Mus musculus Atp12a, Potassium-transporting ATPase alpha chain 2

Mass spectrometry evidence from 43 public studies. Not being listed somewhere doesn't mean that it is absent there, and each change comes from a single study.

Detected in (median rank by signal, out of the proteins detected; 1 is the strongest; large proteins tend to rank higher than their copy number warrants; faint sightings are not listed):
  colon epithelium (Mus musculus with Citrobacter rodentium)  rank 170 of 6300 (1 study)
  colon epithelial cells  rank 400 of 5800 (4 studies, 120 to 1100)
  distal colon  rank 420 of 6000 (1 study)
  feces (microbial community with Mus musculus)  rank 110 of 310 (1 study)
  rod photoreceptors  rank 210 of 1100 (1 study)
  ileum  rank 730 of 6100 (1 study)
  colonic mucus  rank 400 of 1500 (1 study)
  tendon  rank 520 of 2300 (1 study)
  proximal colon  rank 1000 of 5900 (1 study)
  intestinal epithelial cells  rank 1200 of 7300 (1 study)
  Th2 cells  rank 1300 of 7100 (1 study)
  stomach  rank 1500 of 8000 (2 studies, 870 to 2100)
  prostate  rank 1400 of 3100 (2 studies, 850 to 1900)
  cortical GFP-negative cells  rank 1800 of 4700 (1 study)
  colon (Mus musculus with Citrobacter rodentium)  rank 1900 of 4700 (1 study)
  cerebellum  rank 2200 of 6300 (2 studies, 170 to 4200)
  brain  rank 2500 of 6100 (7 studies, 940 to 3300)
  colon  rank 2700 of 6100 (4 studies, 1300 to 4800)
  intestinal crypts  rank 2300 of 4100 (1 study)
  frontal cortex  rank 2900 of 5400 (2 studies, 2800 to 3000)
  large intestine  rank 3500 of 7300 (1 study)

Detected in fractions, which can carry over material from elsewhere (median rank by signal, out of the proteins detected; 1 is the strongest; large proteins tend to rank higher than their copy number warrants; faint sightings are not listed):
  cerebral cortex, synaptoneurosomes  rank 310 of 2300 (1 study)
  striatum, synaptic membranes  rank 670 of 3000 (1 study)
  brain microvessels, microvascular fragments  rank 2500 of 9100 (1 study)

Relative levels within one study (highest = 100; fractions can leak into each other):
  kidney 100, brain 29, liver 10
  cerebellum 100, hippocampus 98, cerebral cortex 10
  dorsal spinal cord 100, sciatic nerve 42, dorsal root ganglion 10

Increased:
  brain of C57BL/6J mice; 4 weeks vs 1 week of age: 5-fold (n=9)
  brain of mice; spike protein vs PBS, both after traumatic brain injury: 5.2-fold (n=5)
  isolated colonic epithelial cells of mice; epithelial Dhps deletion vs floxed control, both infected with Citrobacter rodentium: 2.3-fold (n=3)
  EpCAM+ colonic epithelial cells sorted from distal colon of C57BL/6 mice; C. rodentium-attached vs non-attached cells, wild-type infection at 6 dpi: 2.2-fold (n=3)
  EpCAM+ colonic epithelial cells sorted from distal colon of C57BL/6 mice; C. rodentium-attached vs non-attached cells, CRM12 infection at 6 dpi: 1.8-fold (n=3)
  hippocampus of 10-week-old male mice; CMTR1 conditional knockout (Emx1-Cre) vs wild type: 1.4-fold (n=4)

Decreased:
  intestinal epithelial cells isolated from the colon of mice; wild-type Citrobacter rodentium infection vs uninfected: 2.1-fold (n=2)
  kidney of adult mice; unilateral ureteral obstruction vs sham operation: 4.8-fold (n=5)
  prostate tissue of mice; hormone pellet (8 weeks) vs untreated: 2.3-fold (n=7)
  right ventricle of mice; Pkp2 conditional knockout vs control: 1.9-fold (n=5)
  testes of adult mice; Mov10l1 conditional knockout vs littermate control: 13-fold (n=5)

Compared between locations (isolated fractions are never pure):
  Mus musculus; cerebellum vs frontal cortex: 2.2-fold lower (n=8)
  Mus musculus; GFP-positive interneurons vs GFP-negative cells, both from sham mice: 3.1-fold higher (n=6)
  Mus musculus; distal vs proximal colon epithelium: quantified only in distal colon (n=4)
  Mus musculus; dorsal spinal cord vs dorsal root ganglia: 10-fold higher (n=6)
  Mus musculus; kidney vs brain: 3.4-fold higher (n=2)
  Mus musculus; liver vs brain: 3-fold lower (n=2)